Arabidopsis thaliana GRF9, 14-3-3-like protein GF14 mu [Q96299]

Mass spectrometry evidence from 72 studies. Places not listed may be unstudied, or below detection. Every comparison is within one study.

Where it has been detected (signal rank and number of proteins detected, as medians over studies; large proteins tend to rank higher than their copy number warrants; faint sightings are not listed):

  whole plant | no. 370 of 4600 (5 studies, 340 to 510)
  mature pollen | no. 380 of 3700 (1 study)
  cell suspension culture | no. 470 of 4800 (1 study)
  seedling (Arabidopsis thaliana with Actinacidiphila bryophytorum) | no. 330 of 2400 (1 study)
  shoot | no. 460 of 4400 (5 studies, 340 to 1400)
  seedling (Arabidopsis thaliana with Actinacidiphila cocklensis) | no. 340 of 2400 (1 study)
  leaf | no. 380 of 2300 (16 studies, middle half 350 to 480)
  seedling | no. 510 of 3800 (17 studies, middle half 420 to 710)
  seed | no. 750 of 7800 (1 study)
  rosette | no. 450 of 2500 (5 studies, 180 to 720)
  embryo | no. 410 of 1900 (1 study)
  leaf trichomes | no. 300 of 940 (1 study)
  root | no. 700 of 4800 (7 studies, 380 to 2900)
  leaf epidermis (Arabidopsis thaliana with Fusarium graminearum) | no. 650 of 3600 (1 study)
  dry seed | no. 590 of 2800 (1 study)
  leaf epidermis | no. 850 of 3700 (1 study)
  cultured cells | no. 940 of 3500 (3 studies, 230 to 1700)

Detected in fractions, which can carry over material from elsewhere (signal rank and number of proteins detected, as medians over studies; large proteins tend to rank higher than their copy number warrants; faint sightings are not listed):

  chloroplasts | no. 270 of 3700 (1 study)
  hypocotyl, cytosol | no. 460 of 2900 (1 study)
  leaf, membranes | no. 440 of 2600 (1 study)
  leaf, apoplastic fluid | no. 340 of 1300 (1 study)
  leaf, thylakoid membranes | no. 450 of 2000 (1 study)
  cell suspension culture, soluble fraction | no. 800 of 6000 (1 study)
  cotyledon, soluble fraction | no. 440 of 1800 (1 study)
  root, plasma membrane | no. 810 of 4800 (1 study)
  seed, monosomes | no. 1100 of 6300 (1 study)
  leaf, cell wall | no. 650 of 2300 (1 study)
  seed, polysomes | no. 1200 of 5300 (1 study)

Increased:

  heterozygous uS10c deletion vs wild type, in 3-day-old Arabidopsis thaliana seedlings: 2.6-fold (n=3)
  bpg2 mutant with heterozygous uS10c deletion vs wild type, in 3-day-old Arabidopsis thaliana seedlings: 1.9-fold (n=3)

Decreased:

  imbibed (48 h) vs freshly harvested seeds, polysomal fraction, in seeds of Arabidopsis thaliana accession Col-0: 2.7-fold (n=3)

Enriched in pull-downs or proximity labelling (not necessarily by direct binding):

  GFP-FREE1 pull-down vs GFP alone, in anti-GFP pull-downs from Arabidopsis thaliana seedlings: quantified only in GFP-FREE1 (n=3)
  3HA-mCherry-FD pull-down vs control pull-down, in anti-HA pull-downs of nuclear extracts from Arabidopsis thaliana seedlings: 8.1-fold (n=3)

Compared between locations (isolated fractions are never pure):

  purified trichomes vs trichome-depleted leaf, in Arabidopsis thaliana: 4.1-fold lower (n=4)

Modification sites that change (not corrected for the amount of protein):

  K165 ubiquitination (K-ε-GG) (Q96299): dexamethasone (10 µM, 6 h, VND7 induction) vs mock, in VND7-VP16-GR line, in 10-day-old Arabidopsis thaliana seedlings: 1.8-fold lower (n=4)
  K199 ubiquitination (K-ε-GG) (Q96299): dexamethasone (10 µM, 6 h, VND7 induction) vs mock, in VND7-VP16-GR line, in 10-day-old Arabidopsis thaliana seedlings: 1.8-fold lower (n=4)
  K76 ubiquitination (K-ε-GG) (Q96299): dexamethasone (10 µM, 6 h, VND7 induction) vs mock, in VND7-VP16-GR line, in 10-day-old Arabidopsis thaliana seedlings: 1.7-fold lower (n=4)
  K83 ubiquitination (K-ε-GG) (Q96299): dexamethasone (10 µM, 6 h, VND7 induction) vs mock, in VND7-VP16-GR line, in 10-day-old Arabidopsis thaliana seedlings: 1.6-fold lower (n=4)
  S239 phosphorylation (Q96299): pck2 knockdown vs wild type, in leaves of Arabidopsis thaliana plants grown on agar medium under short days, harvested at the end of the night: quantified only in pck2 knockdown (n=3)